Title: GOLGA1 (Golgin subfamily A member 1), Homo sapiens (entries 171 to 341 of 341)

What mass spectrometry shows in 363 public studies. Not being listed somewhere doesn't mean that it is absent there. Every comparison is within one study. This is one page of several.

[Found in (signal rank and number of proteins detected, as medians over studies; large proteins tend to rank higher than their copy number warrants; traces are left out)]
gastric cancer cell lines  rank 4000 of 7500 (1 study)
NCI-H1568 cells  rank 3900 of 7200 (1 study)
Ishikawa cells  rank 3800 of 6800 (1 study)
SaOS-2 cells  rank 3900 of 7000 (1 study)
endothelial colony forming cells  rank 4200 of 8300 (1 study)
SUM159PT cells  rank 3800 of 6800 (2 studies)
aortic smooth muscle cells  rank 3400 of 5300 (1 study)
iPSC-derived dopaminergic neurons  rank 4400 of 8800 (1 study)
Huh7 cells (Homo sapiens with Severe acute respiratory syndrome coronavirus 2)  rank 4100 of 7600 (1 study)
NCI-H292 cells  rank 3600 of 6000 (1 study)
induced hepatocytes  rank 3600 of 5900 (1 study)
iPSC-derived astrocytes (Homo sapiens with JC polyomavirus)  rank 4100 of 7600 (1 study)
OCI-Ly1 cells  rank 4200 of 7900 (1 study)
iPSC-derived macrophages  rank 4500 of 9100 (1 study)
Flp-In 293 cells  rank 4100 of 7700 (1 study)
LGG275 astrocytoma cells  rank 3500 of 5300 (1 study)
induced pluripotent stem cells  rank 4200 of 7600 (4 studies, 3000 to 5400)
colorectal cancer organoids  rank 3800 of 6200 (1 study)
PC-3 cells  rank 4200 of 7600 (3 studies, 3500 to 6100)
astrocytes (Homo sapiens with Human immunodeficiency virus 1 with Severe acute respiratory syndrome coronavirus 2)  rank 3600 of 5600 (1 study)
RC-K8 cells  rank 4200 of 7800 (1 study)
NCI-H2030 cells  rank 4300 of 7900 (1 study)
liver spheroids  rank 3700 of 5900 (1 study)
NCI-H1975 cells  rank 4300 of 7900 (1 study)
metastatic pancreatic ductal adenocarcinoma tumor  rank 4000 of 7000 (1 study)
astrocytes (Homo sapiens with Severe acute respiratory syndrome coronavirus 2)  rank 3600 of 5600 (1 study)
MFM223 and MDA-MB-231 cells  rank 4100 of 6900 (1 study)
breast tumor  rank 3700 of 5800 (2 studies, 3000 to 4400)
A549-ACE2 cells (Homo sapiens with Severe acute respiratory syndrome-related coronavirus)  rank 3700 of 5700 (1 study)
astrocytes  rank 3700 of 5600 (1 study)
kidney tubulointerstitium  rank 4100 of 6800 (1 study)
Caco-2 cells (Homo sapiens with Severe acute respiratory syndrome coronavirus 2)  rank 3600 of 5200 (1 study)
peripheral blood mononuclear cells  rank 4100 of 6600 (1 study)
Huh1 cells  rank 3800 of 5900 (2 studies, 2600 to 5100)
A431 cells  rank 4500 of 8000 (2 studies, 3900 to 5000)
monocyte-derived macrophages  rank 3800 of 5900 (3 studies, 3500 to 4200)
right atrium  rank 3600 of 5200 (1 study)
colon organoids  rank 4400 of 7500 (1 study)
cerebral organoids  rank 4200 of 6900 (2 studies, 3500 to 4900)
pleura  rank 3800 of 5500 (1 study)
articular chondrocytes  rank 4300 of 7200 (1 study)
H1299 cells  rank 4400 of 7500 (2 studies, 4000 to 4800)
LPS141 cells  rank 4700 of 8200 (1 study)
SK-MEL-2 cells  rank 4200 of 6600 (1 study)
HT-29 cells  rank 4700 of 8300 (4 studies, 2600 to 6500)
PANC-1 cells  rank 4700 of 8200 (2 studies, 4400 to 5000)
HAP1 cells  rank 4700 of 8100 (4 studies, 4000 to 5200)
SU.86.86 cells  rank 4700 of 7900 (1 study)
Hep3B2.1-7 cells  rank 4200 of 6600 (1 study)
jejunal enterocytes  rank 4100 of 6200 (1 study)
T24 cells  rank 4600 of 7700 (2 studies, 3500 to 5800)
skin organoid epidermis  rank 4400 of 7100 (1 study)
MM.1S cells  rank 4800 of 8300 (1 study)
iPSC-derived retinal pigment epithelium  rank 4600 of 7600 (1 study)
kidney  rank 4300 of 6400 (1 study)
SKOV3-IP1 cells  rank 4300 of 6300 (1 study)
VL-17A cells  rank 4200 of 6100 (1 study)
U2OS cells  rank 4700 of 7700 (6 studies, 4300 to 6400)
cancer cell lines  rank 4500 of 6900 (2 studies, 4200 to 4900)
choroid plexus organoids  rank 4300 of 6300 (1 study)
SH-SY5Y cells  rank 5300 of 9400 (5 studies, 3900 to 6700)
ovarian tumor  rank 4600 of 6800 (2 studies, 4300 to 4900)
SNU-C5 cells  rank 5000 of 8000 (1 study)
OECM-1 cells  rank 4600 of 6700 (1 study)
cholangiocytes  rank 4900 of 7500 (1 study)
MCF10A cells  rank 4900 of 7400 (3 studies, 4300 to 6200)
293T cells (Homo sapiens with Severe acute respiratory syndrome coronavirus 2)  rank 4900 of 7600 (1 study)
organotypic epidermis  rank 4600 of 6700 (1 study)
OV81.2 cells  rank 4800 of 7200 (1 study)
SNU-C5 cells (Homo sapiens with Escherichia coli)  rank 5500 of 9100 (1 study)
THP-1 macrophages  rank 4900 of 7100 (1 study)
DLD-1 cells  rank 5500 of 8900 (3 studies, 4400 to 5800)
prefrontal cortex  rank 5400 of 8500 (1 study)
293T cells  rank 5000 of 7600 (1 study)
embryonic stem cells  rank 5500 of 9000 (1 study)
SK-N-BE(2) cells  rank 5100 of 7600 (1 study)
THP-1 macrophages (Homo sapiens with Vaccinia virus)  rank 5000 of 7200 (1 study)
SK-MEL-147 cells  rank 5300 of 8000 (1 study)
head and neck squamous cell carcinoma tumor  rank 5700 of 9200 (1 study)
OVCAR-3 cells  rank 5500 of 8700 (2 studies, 4900 to 6200)
Mast97 cells  rank 5600 of 8700 (1 study)
colorectal tumor  rank 6000 of 10000 (1 study)
Merkel cell carcinoma xenograft tumor (Homo sapiens with Mus musculus)  rank 6200 of 11000 (1 study)
H441 cells  rank 5300 of 7700 (2 studies, 5100 to 5500)
trophectoderm-like cells  rank 5600 of 8600 (1 study)
MAST109 cells  rank 5700 of 8700 (1 study)
Flp-In T-REx 293 cells  rank 5600 of 8300 (1 study)
TT cells  rank 5600 of 8100 (1 study)
iPSC-derived cardiomyocytes  rank 6600 of 11000 (1 study)
T-REx-293 cells  rank 6000 of 8900 (1 study)
SW1463 cells  rank 6000 of 8600 (1 study)
D283 Med cells  rank 6300 of 9600 (1 study)

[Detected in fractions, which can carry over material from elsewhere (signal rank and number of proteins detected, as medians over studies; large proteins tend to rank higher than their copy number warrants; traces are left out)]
PC-3 cells, membranes  rank 600 of 4600 (1 study)
fibroblasts, organelles  rank 1100 of 6700 (1 study)
fibroblasts, organelles (Homo sapiens with Murine respirovirus)  rank 1200 of 6700 (1 study)

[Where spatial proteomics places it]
nucleus (UniProt gives Golgi and cytoplasmic vesicle)  NCI-H1568 cells, NCI-H1975 cells
golgi apparatus  liver, SGBS adipocytes

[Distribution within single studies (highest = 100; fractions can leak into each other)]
central nervous system cancer cell lines 100, prostate cancer cell lines 97, bone cancer cell lines 83, pancreas cancer cell lines 80, down to haematopoietic and lymphoid cancer cell lines 25
MCF7 cells 100, LCC2 cells 67, HCC1937 cells 67, SK-BR-3 cells 64, down to HCC1569 cells 43
HCC1419 cells 100, T47D cells 84, MCF7 cells 66, BT-20 cells 54, down to HCC1143 cells 41
SUM185PE cells 100, HCC1937 cells 97, MDA-MB-453 cells 70, MDA-MB-231 cells 52, down to HCC2157 cells 32
foreskin fibroblasts 100, embryoid bodies 34, induced pluripotent stem cells 33
RKO cells 100, HT-29 cells 51, induced pluripotent stem cells 48
foreskin fibroblasts 100, embryoid bodies 45, embryonic stem cells 38
foreskin fibroblasts 100, embryoid bodies 49, embryonic stem cells 42
G-361 cells 100, SK-MEL-3 cells 56, SH-4 cells 54, RPMI-7951 cells 48, down to SK-MEL-1 cells 25
CCRF-SB cells 100, COG-LL-356h cells 100, TALL-104 cells 71, Jurkat cells 57, down to ALL-SIL cells 28
KYSE-270 cells 100, SU.86.86 cells 49, TT cells 30, COR-L24 cells 13
RPE1 cells 100, HCT116 cells 61, HEK293T cells 45, U2OS cells 38
MCF7 cells 100, SK-MEL-2 cells 92, BLM cells 77, NCI-H1975 cells 60, down to Jurkat cells 13
Panc 10.05 cells 100, MIA PaCa-2 cells 73, AsPC-1 cells 73, PANC-1 cells 34, down to HPAC cells 19

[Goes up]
adrenocortical tumour vs normal adrenal tissue [adrenal gland tissue from children]: 1.5× (n=32)
EBV infection (2 days) vs uninfected [primary B cells isolated from human peripheral blood and cultured]: 1.5× (n=3)
STM METTL3 inhibitor vs DMSO [cultured human cells]: 1.4× (n=4)
polychromatophilic stage vs late basophilic stage [FACS-sorted erythroid cells from in vitro differentiation of human CD34+ hematopoietic stem and progenitor cells]: 10× (n=4)
Torin2 (24 h) vs DMSO [human HMC3 microglial cells]: 1.9× (n=3)
10 µM DUBTAC A1 (48 h) vs DMSO [human Huh7 cells]: 1.5× (n=3)
day 4 vs day 0 of neuronal differentiation [H9 human embryonic stem cells differentiating into induced neurons by NGN2 induction]: 1.7× (n=2)
day 6 vs day 0 of neuronal differentiation [H9 human embryonic stem cells differentiating into induced neurons by NGN2 induction]: 1.6× (n=2)
day 8 vs day 0 of neuronal differentiation [H9 human embryonic stem cells differentiating into induced neurons by NGN2 induction]: 1.6× (n=2)
day 10 vs day 0 of neuronal differentiation [H9 human embryonic stem cells differentiating into induced neurons by NGN2 induction]: 1.7× (n=2)
day 12 vs day 0 of neuronal differentiation [H9 human embryonic stem cells differentiating into induced neurons by NGN2 induction]: 1.6× (n=2)
day 60 vs day 5 of maturation, cTnC D65A mutant [human iPSC-derived cardiomyocytes]: 15× (n=3)
iPSC-derived endothelial cells (day 21) vs undifferentiated iPSCs [human iPSC-derived endothelial cells vs human induced pluripotent stem cells]: 2.6× (n=3)
day 17 of differentiation vs day 0 [human induced pluripotent stem cells differentiated into keratinocytes in culture]: 2× (n=5)
day 10 of neuronal differentiation vs undifferentiated iPSCs [human KOLF2.1J iPSCs differentiated into neurons in culture]: 2× (n=5)
day 14 of neuronal differentiation vs undifferentiated iPSCs [human KOLF2.1J iPSCs differentiated into neurons in culture]: 1.7× (n=5)
day 11 of differentiation vs day 0 iPSCs [human Ff-I01 iPSCs differentiated into hepatocyte-like cells in 2D culture]: 1.4× (n=3)
day 13 of differentiation vs day 0 iPSCs [human Ff-I01 iPSCs differentiated into hepatocyte-like cells in 2D culture]: 2× (n=3)
day 17 of differentiation vs day 0 iPSCs [human Ff-I01 iPSCs differentiated into hepatocyte-like cells in 2D culture]: 3.5× (n=2)
day 21 of differentiation vs day 0 iPSCs [human Ff-I01 iPSCs differentiated into hepatocyte-like cells in 2D culture]: 2.9× (n=3)
TGF-β1 (10 days) vs untreated [human MCF10A cells]: 1.4× (n=2)
tamoxifen-resistant (TAMR) vs parental, both serum-starved and unstimulated [human MCF7 breast cancer cells]: 1.6× (n=3)
tamoxifen-resistant (TAMR) cells with 4-hydroxytamoxifen vs parental cells in normal medium [human MCF7 breast cancer cells]: 2× (n=3)
DNMT3L knockout vs wild type [chromatin-enriched fraction of human H9 naive pluripotent stem cells]: 1.6× (n=3)
doxycycline-induced CDS2 knockout vs DMSO vehicle [human OMM2.5 uveal melanoma cells expressing Cas9 with a doxycycline-inducible CDS2 sgRNA]: 1.4× (n=3)
JWJ-01-306 (5 days) vs DMSO [human pancreatic ductal adenocarcinoma cells]: 2.4× (n=3)
sotorasib plus JWJ-01-306 vs sotorasib alone (5 days) [human pancreatic ductal adenocarcinoma cells]: 1.9× (n=3)
ZNF217 knockout vs wild type [human RC-K8 lymphoma cell clones]: 1.5× (n=4)
differentiated vs undifferentiated, wild type [human SH-SY5Y neuroblastoma cells]: quantified only in Diff WT (n=3)
MZ1-resistant vs parental [human SUM159 breast cancer cells]: 2.3× (n=4)
2% DMSO vs N2B27 medium without DMSO [human naive pluripotent stem cells differentiated in 2D culture toward trophectoderm]: 1.6×
etoposide-resistant WERI-ETOR vs parental WERI-RB1 [human WERI-RB1 retinoblastoma cells]: quantified only in WERI-ETOR (n=5)

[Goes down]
thalidomide-degrader-resistant vs parental [human A1847 ovarian cancer cells]: quantified only in parental (n=4)
TGS1 knockdown vs control shRNA [human acute myeloid leukaemia cells]: 2.3× (n=3)
STBD1 siRNA knockdown vs control siRNA [human clear cell renal cell carcinoma (ccRCC) cell line cells]: 2.5× (n=3)
5 µM FRB44 vs untreated [patient-derived GNS166 glioma stem cells cultured as adherent neural stem cell cultures]: 1.6× (n=4)
hypoxia (1% O2, 1 week) vs normoxia (21% O2) [human HEK293 wild-type cells]: 2.2× (n=3)
DMAC1 knockout vs wild type [human HEK293T cells]: quantified only in wild type (n=3)
NDUFB10 knockout vs wild type [human HEK293T cells]: quantified only in wild type (n=3)
Zika virus infection vs mock, in empty-vector control cells [human Huh7.5 hepatoma cells transduced with lentivirus]: 4.5× (n=4)
iPSC 201B7 vs parental dermal fibroblasts [human induced pluripotent stem cells 201B7 vs human dermal fibroblasts HDF1388 in culture]: 4.2× (n=3)
differentiation day 1 (24 h) vs proliferating myoblasts (day -1) [immortalized human KM155C25 skeletal muscle satellite cells]: 1.3× (n=3)
CASP3 shRNA vs scrambled shRNA, 3 days after transduction [human MDA-MB-231 breast cancer cells]: 1.3× (n=2)
compound T (48 h) vs DMSO [human PC3 cells]: 1.6× (n=3)
hypoxia vs normoxia, both at pH 6.4 [human SW1222 colorectal cancer cells]: 1.8× (n=3)
acidic pH 6.4 vs pH 7.4, both in hypoxia [human SW1222 colorectal cancer cells]: 1.6× (n=3)

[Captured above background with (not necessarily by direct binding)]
HSP27 immunoprecipitation vs beads-only control [anti-HSP27 immunoprecipitations from human DU145 prostate cancer cells]: quantified only in HSP27 IP (n=3)
HSP27 immunoprecipitation vs beads-only control [anti-HSP27 immunoprecipitations from human LNCaP prostate cancer cells]: quantified only in HSP27 IP (n=3)
HSP27 immunoprecipitation vs beads-only control [anti-HSP27 immunoprecipitations from human PNT1A non-malignant prostate epithelial cells]: quantified only in HSP27 IP (n=3)

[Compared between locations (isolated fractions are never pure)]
membrane/organelle fraction vs cytosol, resting cells [Homo sapiens CD4+ T cells]: 2.3× higher (n=3)
fibroblastic foci vs IPF alveoli [laser-capture microdissected formalin-fixed lung tissue from humans]: quantified only in IPF alveoli (n=12)
fibroblasts vs iPSCs [Homo sapiens]: 3× higher (n=3)
foreskin fibroblasts vs H9 embryonic stem cells [Homo sapiens]: 2.5× higher (n=3)
foreskin fibroblasts vs HS980 embryonic stem cells [Homo sapiens]: 2.3× higher (n=3)
RKO cells vs iPSCs [Homo sapiens]: 2.1× higher (n=3)
fibroblast-like synoviocytes vs mesenchymal stromal cells [Homo sapiens]: 3.6× lower (n=5)

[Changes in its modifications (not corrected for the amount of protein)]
S194 phosphorylation (Q92805): Prostetin (250 nM, 1 h) vs DMSO, both stimulated with bFGF [human D425 medulloblastoma cells]: 1.4× lower (n=3)
S41 phosphorylation (Q92805): DYRK1A(WT)-SFB overexpression vs parental [human RPE-1 retinal pigment epithelial cells]: 1.3× higher (n=4)
S41 phosphorylation (Q92805): LB-100 (4 µM, 12 h) vs untreated [human SW-480 colorectal adenocarcinoma cells]: 4.8× lower (n=4)
S760 phosphorylation (Q92805): vvDD-IL2 vaccinia virus infection vs mock [human PANC-1 pancreatic carcinoma cells]: 1.4× higher (n=4)